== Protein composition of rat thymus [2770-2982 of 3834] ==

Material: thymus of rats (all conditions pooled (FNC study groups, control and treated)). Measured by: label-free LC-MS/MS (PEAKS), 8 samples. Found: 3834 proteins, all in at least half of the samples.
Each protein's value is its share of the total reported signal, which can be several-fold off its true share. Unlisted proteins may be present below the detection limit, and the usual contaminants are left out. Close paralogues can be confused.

Serping1: 14 ppm; Clp1: 14 ppm; Med29: 14 ppm; Acss2: 14 ppm, seen in 6 of 8; Rrp7a: 14 ppm; Dpm1: 14 ppm; Golga5: 14 ppm; Map2k1: 14 ppm; Gtf3c2: 14 ppm; Phf8: 14 ppm; Lman1: 14 ppm; Sap30bp: 14 ppm; Yeats4: 14 ppm.
Bles03: 14 ppm, seen in 7 of 8; Ahctf1: 14 ppm, seen in 7 of 8; Ten1: 14 ppm; Ablim1: 14 ppm; Slc25a20: 14 ppm; Rcn2: 13 ppm; Nosip: 13 ppm; Fhl2: 13 ppm, seen in 7 of 8; Qk: 13 ppm; Dnase2: 13 ppm; Enoph1: 13 ppm; Oplah: 13 ppm; Emc2: 13 ppm.
Ddx41: 13 ppm; Itgb4: 13 ppm; Nfatc2ip: 13 ppm; Apool: 13 ppm, seen in 7 of 8; Pdcd2: 13 ppm, seen in 7 of 8; Rbmxrtl: 13 ppm; Fbln1: 13 ppm; Pgm5: 13 ppm; Pacsin1: 13 ppm; Mrps34: 13 ppm; Virma: 13 ppm; Phf14: 13 ppm, seen in 7 of 8; Birc5: 13 ppm, seen in 7 of 8.
Dusp3: 13 ppm, seen in 7 of 8; Gnl1: 13 ppm; Protein tyrosine phosphatase SH-PTP2 (Q62987): 13 ppm; Cdk13: 13 ppm; Trappc11: 13 ppm, seen in 7 of 8; Mdn1: 13 ppm; Ptpn23: 13 ppm; Cenpc: 13 ppm; Arrb2: 13 ppm; Kdm2a: 13 ppm; ENSRNOG00000066380: 13 ppm, seen in 6 of 8; Mrpl45: 13 ppm, seen in 7 of 8; Cript: 13 ppm.
Gripap1: 13 ppm; Mettl1: 13 ppm; Golim4: 13 ppm; Copa: 13 ppm, seen in 5 of 8; Tmod3: 13 ppm, seen in 6 of 8; Hectd1: 13 ppm; Eloa: 13 ppm, seen in 7 of 8; Acot2: 13 ppm; Dnajc10: 13 ppm; Tbl3: 13 ppm; Ap2a2: 13 ppm, seen in 6 of 8; Cd28: 13 ppm; Atg4b: 13 ppm.
Pstpip1: 13 ppm, seen in 7 of 8; Ddx58: 13 ppm, seen in 7 of 8; Tbc1d10a: 13 ppm, seen in 7 of 8; Spg21: 13 ppm; C5: 13 ppm; Shc1: 13 ppm; Vapb: 13 ppm; Ube2c: 12 ppm; Acsl3: 12 ppm; Mrps11: 12 ppm; Slain2: 12 ppm, seen in 7 of 8; Mtmr9: 12 ppm; Pcf11: 12 ppm.
Nif3l1: 12 ppm; Chtf18: 12 ppm; Adat2: 12 ppm; Exosc2: 12 ppm; Arf6: 12 ppm; Icam2: 12 ppm, seen in 6 of 8; Dyrk1a: 12 ppm, seen in 7 of 8; Capn5: 12 ppm; Ttc5: 12 ppm; Git1: 12 ppm; Setd3: 12 ppm; Mrpl30: 12 ppm; Sphk1: 12 ppm.
Mtf2: 12 ppm; Arid1b: 12 ppm; Igbp1: 12 ppm, seen in 7 of 8; Nipsnap1: 12 ppm, seen in 7 of 8; Mms19: 12 ppm, seen in 7 of 8; Pih1d1: 12 ppm, seen in 7 of 8; Pik3r4: 12 ppm; Cnot7: 12 ppm; Hacd2: 12 ppm, seen in 5 of 8; Mrps35: 12 ppm; Senp3: 12 ppm; Exosc6: 12 ppm, seen in 5 of 8; Nadk2: 12 ppm, seen in 7 of 8.
Ccnk: 12 ppm; Ilvbl: 12 ppm; Renbp: 12 ppm, seen in 6 of 8; Myo6: 12 ppm; Hsbp1: 12 ppm, seen in 6 of 8; Trmt6: 12 ppm; Vps37b: 12 ppm; Pi4ka: 12 ppm; Gchfr: 12 ppm, seen in 4 of 8; Ufl1: 12 ppm; Sbf1: 12 ppm; Scrn3: 12 ppm, seen in 6 of 8; Coq9: 12 ppm.
Eif4e2: 12 ppm; Ppp3r1: 12 ppm; Pcyt1a: 12 ppm; Foxk1: 12 ppm; F11r: 12 ppm; Ivns1abp: 12 ppm; Alox12e: 12 ppm, seen in 7 of 8; Pdlim7: 12 ppm; Prcc: 12 ppm, seen in 7 of 8; Champ1: 12 ppm; Ints11: 12 ppm; Scamp1: 12 ppm; Snrpb: 11 ppm.
Dennd1c: 11 ppm, seen in 7 of 8; Armc1: 11 ppm, seen in 7 of 8; Traf2: 11 ppm, seen in 7 of 8; Gphn: 11 ppm; Cstf2t: 11 ppm; Gtf3c4: 11 ppm; Pacs1: 11 ppm, seen in 7 of 8; Snx12: 11 ppm, seen in 6 of 8; Ndufs8: 11 ppm; Nup58: 11 ppm; Atp1b1: 11 ppm; Rbm26: 11 ppm; Max: 11 ppm.
Crk: 11 ppm; Ints4: 11 ppm; Tuba4a: 11 ppm, seen in 6 of 8; Cdc27: 11 ppm, seen in 7 of 8; Rabep2: 11 ppm, seen in 7 of 8; Rgs14: 11 ppm, seen in 5 of 8; Dpp9: 11 ppm; Lactb: 11 ppm, seen in 7 of 8; Arhgef7: 11 ppm; Ranbp9: 11 ppm; Osbpl9: 11 ppm, seen in 7 of 8; Gtf2h3: 11 ppm; Znf24: 11 ppm.
Zmynd8: 11 ppm, seen in 7 of 8; Wdr45b: 11 ppm; Pelp1: 11 ppm; Lpcat3: 11 ppm; Nfyc: 11 ppm, seen in 4 of 8; Ints6: 11 ppm; Cdkn2c: 11 ppm; Creb1: 11 ppm, seen in 7 of 8; Trafd1: 11 ppm, seen in 7 of 8; Usp10: 11 ppm; Med14: 11 ppm; Eri3: 11 ppm; Pcbd2: 11 ppm.
Las1l: 11 ppm; Fntb: 11 ppm; Znf143: 11 ppm, seen in 7 of 8; Mtmr2: 11 ppm; Pigs: 11 ppm; Hspb11: 11 ppm, seen in 5 of 8; Trappc2l: 11 ppm; Vps28: 11 ppm, seen in 7 of 8; Mbnl1: 11 ppm; Trim5: 11 ppm; Uhrf2: 11 ppm, seen in 7 of 8; Txnl4a: 11 ppm, seen in 7 of 8; Itga6: 11 ppm, seen in 7 of 8.
Itga3: 11 ppm, seen in 6 of 8; Smarca2: 11 ppm; Ccdc93: 11 ppm; Fnta: 11 ppm, seen in 6 of 8; Entpd1: 10 ppm; Srpk2: 10 ppm; Smpd4: 10 ppm, seen in 7 of 8; Ncapg2: 10 ppm; Med27: 10 ppm, seen in 7 of 8; Commd3: 10 ppm, seen in 7 of 8; Ephb6: 10 ppm; Cwc27: 10 ppm, seen in 6 of 8; Nfkb2: 10 ppm, seen in 7 of 8.
Pls3: 10 ppm, seen in 7 of 8; Myd88: 10 ppm; Cnpy3: 10 ppm, seen in 7 of 8; Slc9a1: 10 ppm; Dcaf1: 10 ppm; Ccz1b: 10 ppm; Emc4: 10 ppm, seen in 7 of 8; Ig-like domain-containing protein (D3ZBB2): 10 ppm, seen in 6 of 8; Nop9: 10 ppm; Nfatc2: 10 ppm; Cd81: 10 ppm, seen in 7 of 8; Them6: 10 ppm; Mrps30: 10 ppm.
Gp_dh_N domain-containing protein (F1LU03): 10 ppm, seen in 6 of 8; Dnajb6: 10 ppm, seen in 6 of 8; Arsb: 10 ppm, seen in 7 of 8; Ndufb4: 9.9 ppm, seen in 7 of 8; Npl: 9.9 ppm.